== DG 31:0 ==

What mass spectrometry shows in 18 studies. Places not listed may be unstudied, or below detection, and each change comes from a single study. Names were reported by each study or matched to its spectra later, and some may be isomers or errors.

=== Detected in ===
  blood plasma (Homo sapiens) [2 studies]
  Huh-7 Lok cells (Homo sapiens) [2 studies]
  blood serum (Homo sapiens) [1 study]
  Huh7 cells (Homo sapiens) [1 study]
  subcutaneous adipose tissue (Homo sapiens) [1 study]
  skeletal muscle (Homo sapiens) [1 study]
  muscle (Homo sapiens) [1 study]
  dorsal root ganglion (Mus musculus) [1 study]
  sciatic nerve (Mus musculus) [1 study]
  blood plasma (Mus musculus) [1 study]
  macrophages (Mus musculus) [1 study]
  skeletal muscle (Mus musculus) [1 study]
  epididymal adipose tissue (Mus musculus) [1 study]
  cecum (Mus musculus with Bacteroides thetaiotaomicron) [1 study]
  kidney (Mus musculus) [1 study]
  lung airways (Mus musculus) [1 study]
  inguinal adipose tissue (Mus musculus) [1 study]
  perigonadal adipose tissue (Mus musculus) [1 study]
  feces (Mus musculus) [1 study]
  blood plasma (Rattus norvegicus) [1 study]
  distal colon (Rattus norvegicus) [1 study]
  colon (Rattus norvegicus) [1 study]
  intestinal neoplasm (Rattus norvegicus) [1 study]
  feces (microbial community with Homo sapiens) [1 study]

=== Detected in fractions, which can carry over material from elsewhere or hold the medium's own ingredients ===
  cultured cells, culture medium (Veillonella parvula) [1 study]

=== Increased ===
  high-fat diet vs control diet, at 16 weeks — blood plasma of male C57BL/6 mice — 3.5x (n=10)
  specific-pathogen-free microbiota vs germ-free — feces of adult C57BL/6 mice — 10x (n=6)

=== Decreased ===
  spt deletion vs wild type — Bacteroides thetaiotaomicron VPI-5482 cultures grown in minimal medium with lactose — 3.7x (n=3)